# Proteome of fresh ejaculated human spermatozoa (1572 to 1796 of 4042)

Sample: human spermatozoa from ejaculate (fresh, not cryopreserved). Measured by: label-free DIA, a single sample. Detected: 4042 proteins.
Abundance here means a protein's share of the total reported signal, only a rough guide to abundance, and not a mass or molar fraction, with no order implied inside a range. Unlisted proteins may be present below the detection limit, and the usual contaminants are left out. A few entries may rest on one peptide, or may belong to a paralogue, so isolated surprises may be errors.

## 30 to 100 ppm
A2M
ABCD3
ACAD8
ACOT7
ACSM3
ACTL6A
ACTR3
AGPAT1
AK9
ALDH1A1
ALDH1A2
ALOX5AP
AP2M1
AP2S1
AP3B1
ARF6
ARPC1A
ATP13A1
ATP5MF
ATP6V0D1
ATXN3L
BBS9
BCAN
BCAP29
BCL10
C10orf62
C3
CACYBP
CCAR2
CCDC183
CCDC38
CCDC40
CD9
CFAP126
CFAP141
CFAP57
CHMP3
CMAS
COG5
CPNE3
CPVL
CRISPLD2
CRTAC1
CRYZ
CSNK1A1
CT47A1
CTDNEP1
DDX19A/DDX19B
DEFB106A
DERL2
DNAH1
DNAJA1
DNAJB9
DNM1L
DYNC1I2
DYNC2H1
EEF1AKMT4/EEF1AKMT4-ECE2
EFL1
EIF2B1
EIF2S3
EIF3D
EIF3H
EIF3I
EIF3K
EIF4E
EIF4G1
EIF4G3
ENPP3
EPX
ETFDH
ETNK2
EXOC2
FAM162A
FAM221B
FBL
FBXL8
FDXR
FGL1
FHL5
GALK1
GATD3
GDF10
GET1
GGT3P/GGT1
GLB1
GLOD4
GMDS
GNAI2
GNAI3
GNPNAT1
GOT1
GPD2
HMGA1
HMGB1
HNMT
HNRNPL
HSPG2
HTRA2
ICA1
IMMP2L
IMPDH2
ISYNA1
KHDRBS1
KIAA2013
LIMS1
LONP1
LRRIQ4
LYPD4
M6PR
MATR3
METAP2
MEX3D
MGST1
MIA3
MOCS3
MOV10
MVD
MVK
MYH10
NAA15
NDC1
NDUFA12
NDUFB10
NDUFB9
NDUFS5
NDUFS7
NEFH
NHLRC2
NRBP1
NSDHL
NTMT1
NUDT4B/NUDT4
NUTF2
OS9
OTUD6A
PAEP
PARP1
PBK
PDCD4
PDILT
PHOSPHO1
PI15
PICK1
PLAA
PLCH1
PLCZ1
PLOD3
PMFBP1
POFUT2
PPP2CB
PPP2R5A
PRKCD
PSME1
PTTG1IP
QDPR
RAB13
RAB27A
RAB3GAP2
RAB5C
RALY
RARRES1
RCN1
RDH14
RHOC
RHOT2
RPS24
SAXO3
SCARB2
SCGB2A1
SCPEP1
SDHC
SEC61A1
SEC62
SEPTIN6
SET
SF3B3
SFPQ
SLC25A35
SMPD2
SOD1
SPATA24
SPATA31E1
SPATA33
SPATA7
SPMAP1
SPOCK1
SPPL2B
SPPL2C
SRP19
SSRP1
STAT1
STAT3
STRAP
SUGP2
SUN3
TBC1D15
TCTE1
TES
TFG
TGS1
TIPRL
TM9SF2
TM9SF3
TMEM38B
TMEM43
TMEM50B
TOMM40
TPPP2
TSG101
TSGA10
TSSK1B
TSTD1
TUBB3
TUBG1
TXNDC2
UBE2V1
UCHL5
USP9X
USP9Y
VKORC1
VRK3
WARS1
XPOT
ZMPSTE24
ZNRF4